## Smarcc2 SWI/SNF related, matrix associated, actin dependent regulator of chromatin, subfamily c, member 2 in Rattus norvegicus

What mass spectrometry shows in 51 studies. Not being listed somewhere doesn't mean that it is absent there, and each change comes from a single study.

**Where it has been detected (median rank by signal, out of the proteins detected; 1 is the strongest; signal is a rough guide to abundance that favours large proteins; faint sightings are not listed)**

- R28 cells; rank 200 of 4200 (1 study)
- neurointermediate lobe of pituitary; rank 480 of 7000 (1 study)
- submandibular gland; rank 550 of 4700 (1 study)
- INS-1 cells; rank 640 of 5000 (1 study)
- INS-1E cells; rank 870 of 6300 (2 studies, 770 to 970)
- oligodendrocyte precursor cells; rank 680 of 3400 (1 study)
- NR8383 cells; rank 1000 of 6000 (1 study)
- thymus; rank 820 of 3800 (1 study)
- atrial cardiomyocytes; rank 1100 of 4400 (1 study)
- cardiomyocyte-neuron co-culture; rank 800 of 2500 (1 study)
- cardiomyocytes; rank 1200 of 5500 (1 study)
- PC12 cells; rank 1100 of 3700 (2 studies, 1000 to 1200)
- lung; rank 1800 of 7600 (2 studies)
- cortical neurons; rank 1200 of 3300 (2 studies, 990 to 1400)
- bone marrow mesenchymal stromal cells; rank 1800 of 7300 (1 study)
- left atrium; rank 1600 of 5600 (1 study)
- nucleus accumbens; rank 1700 of 5900 (2 studies, 640 to 2700)
- ependymal cells; rank 750 of 1100 (1 study)
- right atrium; rank 1700 of 5700 (1 study)
- cerebellum molecular layer; rank 1600 of 5100 (1 study)
- ovary; rank 1200 of 2400 (1 study)
- cultured neuronal cells; rank 1900 of 6300 (1 study)
- hippocampus; rank 1800 of 5200 (6 studies, 720 to 2800)
- spinal cord; rank 2000 of 6700 (2 studies, 1900 to 2100)
- frontal cortex; rank 1900 of 5800 (2 studies)
- medial amygdala; rank 1700 of 4500 (1 study)
- right ventricle; rank 1900 of 5300 (1 study)
- RCS cells; rank 1600 of 3400 (1 study)
- left ventricle; rank 2100 of 5400 (1 study)
- glomerulus; rank 2300 of 6200 (1 study)
- prostate; rank 1800 of 3900 (1 study)
- testis; rank 2200 of 5600 (1 study)
- brain; rank 2400 of 6100 (2 studies, 2200 to 2500)
- medial prefrontal cortex; rank 2100 of 4500 (1 study)
- astrocytes; rank 2000 of 3700 (1 study)
- primitive heart tube; rank 2700 of 7100 (1 study)
- kidney; rank 2600 of 6500 (2 studies, 2100 to 3200)
- cerebellar white matter; rank 2300 of 4900 (1 study)
- cerebral cortex; rank 2100 of 3900 (1 study)
- skeletal muscle; rank 2000 of 3400 (1 study)
- liver; rank 2200 of 3700 (3 studies, 920 to 2500)
- kidney tubules; rank 2900 of 5900 (1 study)
- neocortex; rank 2300 of 3300 (1 study)
- Sertoli cells; rank 3000 of 4400 (1 study)

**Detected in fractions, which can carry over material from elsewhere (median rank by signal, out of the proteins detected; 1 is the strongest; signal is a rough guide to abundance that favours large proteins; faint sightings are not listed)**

- INS-1E cells, nucleus; rank 290 of 9300 (1 study)
- INS-1E cells, membranes; rank 660 of 9300 (1 study)
- L6 myoblasts, membranes; rank 1600 of 6200 (1 study)

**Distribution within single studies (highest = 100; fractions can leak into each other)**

- microvascular fragment spheroids 100, angiotumoroids 57, tumor cell spheroids 32
- fractions of INS-1E cells: nucleus 100, membranes 23, whole 15, cytoplasm 1

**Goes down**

- angiotumoroids of primary rat breast tumor cells co-cultured with adipose-derived microvascular fragments in low-attachment culture vs spheroids of rat adipose-derived microvascular fragments grown in low-attachment culture; angiotumoroid (tumor cells plus microvascular fragments) vs microvascular fragment spheroid: 1.7-fold (n=4)

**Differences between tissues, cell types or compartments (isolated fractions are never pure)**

- Rattus norvegicus INS-1E cells; cytoplasm vs total lysate: 13-fold lower (n=3)
- Rattus norvegicus INS-1E cells; nucleus vs total lysate: 5.9-fold higher (n=3)